== ANKRD33B Ankyrin repeat domain-containing protein 33B, Homo sapiens ==

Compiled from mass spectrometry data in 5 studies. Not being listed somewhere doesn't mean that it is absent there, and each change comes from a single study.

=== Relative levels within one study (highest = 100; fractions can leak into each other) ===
• KOPN-8 cells 100, COG-LL-402h cells 54, PEER cells 48, COG-LL-356h cells 47, down to CCRF-CEM cells 9

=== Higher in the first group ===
• STBD1 siRNA knockdown vs control siRNA — human clear cell renal cell carcinoma (ccRCC) cell line cells — 2.7-fold (n=3)

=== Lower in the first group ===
• erdafitinib-resistant vs parental — human JMSU1 bladder cancer cells — 1.7-fold (n=3)

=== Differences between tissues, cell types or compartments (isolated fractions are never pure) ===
• immortalized HCMEC/D3 cells vs primary HBMVEC — Homo sapiens — 130-fold higher (n=3)

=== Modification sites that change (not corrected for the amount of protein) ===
• S405 phosphorylation (A6NCL7): vvDD-IL2 vaccinia virus infection vs mock — human PANC-1 pancreatic carcinoma cells — 1.6-fold higher (n=4)